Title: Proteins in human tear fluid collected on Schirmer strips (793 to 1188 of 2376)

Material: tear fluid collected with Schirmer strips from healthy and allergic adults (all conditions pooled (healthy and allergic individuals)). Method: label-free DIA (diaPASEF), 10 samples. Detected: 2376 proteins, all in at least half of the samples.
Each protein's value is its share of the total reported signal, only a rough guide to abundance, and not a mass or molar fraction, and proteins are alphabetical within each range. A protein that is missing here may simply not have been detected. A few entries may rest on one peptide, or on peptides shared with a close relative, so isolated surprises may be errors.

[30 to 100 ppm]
* ABRACL [Q9P1F3]
* ACLY [P53396]
* ACO2 [Q99798]
* ACP3 [P15309]
* ACTL6A [O96019]
* ACTN1 [P12814]
* ADAM10 [O14672]
* ADI1 [Q9BV57]
* ALDH16A1 [Q8IZ83]
* ANP32A [P39687]
* ANP32B [Q92688]
* ANXA8L1 [Q5VT79]
* AP1G1 [O43747]
* AP1M2 [Q9Y6Q5]
* AP2A1 [O95782]
* AP2M1 [Q96CW1]
* APEX1 [P27695]
* APOC1 [P02654]
* APOC3 [P02656]
* ARCN1 [P48444]
* ARF4 [P18085]
* ARF6 [P62330]
* ARPC5L [Q9BPX5]
* ATG3 [Q9NT62]
* ATP1A1 [P05023]
* ATP1B1 [P05026]
* ATP6V1G1 [O75348]
* ATP6V1H [Q9UI12]
* AZU1 [P20160]
* B3GNT3 [Q9Y2A9]
* B3GNT7 [Q8NFL0]
* BAX [Q07812]
* BCAS1 [O75363]
* BDH2 [Q9BUT1]
* BID [P55957]
* C1GALT1C1 [Q96EU7]
* C1QA [P02745]
* C1QTNF1 [Q9BXJ1]
* C1R [P00736]
* C5 [P01031]
* C7 [P10643]
* C8A [P07357]
* C8B [P07358]
* C8G [P07360]
* C9 [P02748]
* CA8 [P35219]
* CALML5 [Q9NZT1]
* CASP1 [P29466]
* CASP14 [P31944]
* CASP7 [P55210]
* CAT [P04040]
* CBR3 [O75828]
* CCDC6 [Q16204]
* CD2AP [Q9Y5K6]
* CD74 [P04233]
* CDC37 [Q16543]
* CFD [P00746]
* CFHR1 [Q03591]
* CHL1 [O00533]
* CHMP4A [Q9BY43]
* CHORDC1 [Q9UHD1]
* CLEC3B [P05452]
* CNBP [P62633]
* CNPY2 [Q9Y2B0]
* COL9A3 [Q14050]
* COPA [P53621]
* COPB2 [P35606]
* CORO1A [P31146]
* CORO7 [P57737]
* CPNE1 [Q99829]
* CPNE3 [O75131]
* CRABP2 [P29373]
* CRIP2 [P52943]
* CRISP3 [P54108]
* CRYL1 [Q9Y2S2]
* CSRP1 [P21291]
* CTSA [P10619]
* CTSO [P43234]
* DARS1 [P14868]
* DCTN2 [Q13561]
* DCTPP1 [Q9H773]
* DCXR [Q7Z4W1]
* DDAH2 [O95865]
* DDB1 [Q16531]
* DDI2 [Q5TDH0]
* DDX39B [Q13838]
* DGKA [P23743]
* DNAJB9 [Q9UBS3]
* DNER [Q8NFT8]
* DPYSL2 [Q16555]
* DSG1 [Q02413]
* DSG2 [Q14126]
* DYNLRB1 [Q9NP97]
* EFEMP1 [Q12805]
* EGF [P01133]
* EIF5 [P55010]
* ELOC [Q15369]
* EPS8L2 [Q9H6S3]
* ERP44 [Q9BS26]
* EVPL [Q92817]
* F9 [P00740]
* FAH [P16930]
* FAM3C [Q92520]
* FBXO2 [Q9UK22]
* FDCSP [Q8NFU4]
* FKBP4 [Q02790]
* FLNB [O75369]
* FN1 [P02751]
* FTH1 [P02794]
* FURIN [P09958]
* FUT6 [P51993]
* GAA [P10253]
* GALK1 [P51570]
* GALNT2 [Q10471]
* GALNT4 [Q8N4A0]
* GALT [P07902]
* GARS1 [P41250]
* GAS6 [Q14393]
* GBE1 [Q04446]
* GBP1 [P32455]
* GCHFR [P30047]
* GET3 [O43681]
* GGH [Q92820]
* GGT6 [Q6P531]
* GIPC1 [O14908]
* GLA [P06280]
* GLB1 [P16278]
* GLRX3 [O76003]
* GLUD1 [P00367]
* GM2A [P17900]
* GNAS [P63092]
* GNB2 [P62879]
* GOT2 [P00505]
* GPHN [Q9NQX3]
* GPX4 [P36969]
* GRB2 [P62993]
* GSDMB [Q8TAX9]
* GSPT1 [P15170]
* GSTK1 [Q9Y2Q3]
* GYG1 [P46976]
* H6PD [O95479]
* HARS1 [P12081]
* HGD [Q93099]
* HLA-C [P10321]
* HMGB2 [P26583]
* HNRNPH1 [P31943]
* HNRNPK [P61978]
* HPR [P00739]
* HPRT1 [P00492]
* HSPD1 [P10809]
* HSPE1 [P61604]
* HSPH1 [Q92598]
* IDE [P14735]
* IDUA [P35475]
* IFI30 [P13284]
* IGFBP6 [P24592]
* IGHV1-58 [A0A0C4DH39]
* IGHV2-5 [P01817]
* IGHV3-20 [A0A0C4DH32]
* IGHV3-64 [A0A075B6Q5]
* IGHV3-74 [A0A0B4J1X5]
* IGHV6-1 [A0A0B4J1U7]
* IGKV1-27 [A0A075B6S5]
* IGKV1D-13 [A0A0B4J2D9]
* IGLC7 [A0M8Q6]
* IGLV1-36 [A0A0B4J1U3]
* IGLV2-11 [P01706]
* IGLV2-33 [A0A075B6J2]
* IGLV3-16 [A0A075B6K0]
* IGLV5-45 [A0A087WSX0]
* INPP1 [P49441]
* IPO5 [O00410]
* ISYNA1 [Q9NPH2]
* ITGBL1 [O95965]
* ITPA [Q9BY32]
* IVL [P07476]
* JPT2 [Q9H910]
* JUP [P14923]
* KARS1 [Q15046]
* KIAA0319L [Q8IZA0]
* KIF21A [Q7Z4S6]
* KIF5B [P33176]
* KLKB1 [P03952]
* KRT18 [P05783]
* KRT78 [Q8N1N4]
* LANCL1 [O43813]
* LGALS7 [P47929]
* LGALS9 [O00182]
* LGALSL [Q3ZCW2]
* LIPH [Q8WWY8]
* LMAN2 [Q12907]
* LMNA [P02545]
* LRP2 [P98164]
* LSAMP [Q13449]
* LTBP1 [Q14766]
* LUM [P51884]
* MAL2 [Q969L2]
* MAN2A1 [Q16706]
* MAN2B2 [Q9Y2E5]
* MAPK1 [P28482]
* MAPRE1 [Q15691]
* MAT2B [Q9NZL9]
* MB [P02144]
* MESD [Q14696]
* MIEN1 [Q9BRT3]
* MPI [P34949]
* MSN [P26038]
* MUC1 [P15941]
* NACA [E9PAV3]
* NADSYN1 [Q6IA69]
* NAE1 [Q13564]
* NAGA [P17050]
* NAGLU [P54802]
* NAP1L1 [P55209]
* NAPA [P54920]
* NAXE [Q8NCW5]
* NCKAP1 [Q9Y2A7]
* NCL [P19338]
* NDRG1 [Q92597]
* NHLRC2 [Q8NBF2]
* NIBAN1 [Q9BZQ8]
* NIT1 [Q86X76]
* NPNT [Q6UXI9]
* NQO1 [P15559]
* NT5C [Q8TCD5]
* NT5C3A [Q9H0P0]
* NUDCD2 [Q8WVJ2]
* OAS2 [P29728]
* OXSR1 [O95747]
* PABPC1 [P11940]
* PACSIN2 [Q9UNF0]
* PAICS [P22234]
* PAIP1 [Q9H074]
* PAK2 [Q13177]
* PBDC1 [Q9BVG4]
* PCBP2 [Q15366]
* PDCD10 [Q9BUL8]
* PDCD6 [O75340]
* PDGFC [Q9NRA1]
* PDIA6 [Q15084]
* PDLIM5 [Q96HC4]
* PEA15 [Q15121]
* PFDN2 [Q9UHV9]
* PFDN6 [O15212]
* PFKP [Q01813]
* PHGDH [O43175]
* PI3 [P19957]
* PITHD1 [Q9GZP4]
* PITPNB [P48739]
* PMM2 [O15305]
* PNP [P00491]
* PON1 [P27169]
* PON3 [Q15166]
* PPIL1 [Q9Y3C6]
* PPL [O60437]
* PPM1A [P35813]
* PPM1L [Q5SGD2]
* PPP2CA [P67775]
* PPP3CA [Q08209]
* PRCP [P42785]
* PRDX3 [P30048]
* PRPS2 [P11908]
* PRTN3 [P24158]
* PSAT1 [Q9Y617]
* PSMB10 [P40306]
* PSMC2 [P35998]
* PSMC5 [P62195]
* PSMD11 [O00231]
* PSMD13 [Q9UNM6]
* PSMD2 [Q13200]
* PSMD3 [O43242]
* PSMD4 [P55036]
* PSMD5 [Q16401]
* PSMD9 [O00233]
* PSMF1 [Q92530]
* PTGDS [P41222]
* PUDP [Q08623]
* QDPR [P09417]
* QNG1 [Q5T6V5]
* RAB10 [P61026]
* RAB1B [Q9H0U4]
* RAB27B [O00194]
* RAB5B [P61020]
* RABGGTA [Q92696]
* RABIF [P47224]
* RAP1B [P61224]
* RARS1 [P54136]
* RBBP9 [O75884]
* RBM3 [P98179]
* RDX [P35241]
* RO60 [P10155]
* RPL10A [P62906]
* RPL12 [P30050]
* RPL13 [P26373]
* RPL13A [P40429]
* RPL14 [P50914]
* RPL21 [P46778]
* RPL22 [P35268]
* RPL23A [P62750]
* RPL27 [P61353]
* RPL27A [P46776]
* RPL3 [P39023]
* RPL30 [P62888]
* RPL36 [Q9Y3U8]
* RPL4 [P36578]
* RPL5 [P46777]
* RPL6 [Q02878]
* RPLP0 [P05388]
* RPLP1 [P05386]
* RPS15A [P62244]
* RPS18 [P62269]
* RPS2 [P15880]
* RPS25 [P62851]
* RPS6 [P62753]
* RPS6KA3 [P51812]
* RPS8 [P62241]
* RPS9 [P46781]
* RRBP1 [Q9P2E9]
* RUVBL1 [Q9Y265]
* S100A12 [P80511]
* SAR1A [Q9NR31]
* SARG [Q9BW04]
* SARS1 [P49591]
* SCEL [O95171]
* SCGB1D2 [O95969]
* SELENOF [O60613]
* SEPTIN2 [Q15019]
* SERPINA4 [P29622]
* SERPINA7 [P05543]
* SERPINB3 [P29508]
* SERPINB8 [P50452]
* SH3GLB2 [Q9NR46]
* SHTN1 [A0MZ66]
* SLC34A2 [O95436]
* SLC38A10 [Q9HBR0]
* SLIT3 [O75094]
* SMPD1 [P17405]
* SNRPE [P62304]
* SNX2 [O60749]
* SNX9 [Q9Y5X1]
* SOD3 [P08294]
* SORT1 [Q99523]
* SPRR3 [Q9UBC9]
* SSB [P05455]
* SSH3 [Q8TE77]
* ST6GAL1 [P15907]
* STEAP4 [Q687X5]
* STK24 [Q9Y6E0]
* STK26 [Q9P289]
* STK39 [Q9UEW8]
* STOM [P27105]
* SUGT1 [Q9Y2Z0]
* SULT1A3 [P0DMM9]
* SYNCRIP [O60506]
* TACSTD2 [P09758]
* TARS1 [P26639]
* TCN2 [P20062]
* TIMP2 [P16035]
* TINAGL1 [Q9GZM7]
* TIPRL [O75663]
* TLN1 [Q9Y490]
* TLR2 [O60603]
* TMED10 [P49755]
* TMOD3 [Q9NYL9]
* TMSB10 [P63313]
* TMSB4X [P62328]
* TNFAIP8 [O95379]
* TNFRSF19 [Q9NS68]
* TNFSF10 [P50591]
* TOM1 [O60784]
* TOR1B [O14657]
* TPMT [P51580]
* TRIM16 [O95361]
* TRIP10 [Q15642]
* TSNAX [Q99598]
* TTLL12 [Q14166]
* TUBA1C [Q9BQE3]
* TXNDC5 [Q8NBS9]
* TXNRD1 [Q16881]
* UAP1 [Q16222]
* UBA6 [A0AVT1]
* UBA7 [P41226]
* UBE2L6 [O14933]
* UFC1 [Q9Y3C8]
* UPK3BL1 [B0FP48]
* USP14 [P54578]
* VASP [P50552]
* VAT1 [Q99536]
* VAV1 [P15498]
* VIM [P08670]
* VPS25 [Q9BRG1]
* VPS26A [O75436]
* VPS29 [Q9UBQ0]
* VWA1 [Q6PCB0]
* WBP2 [Q969T9]
* XYLT1 [Q86Y38]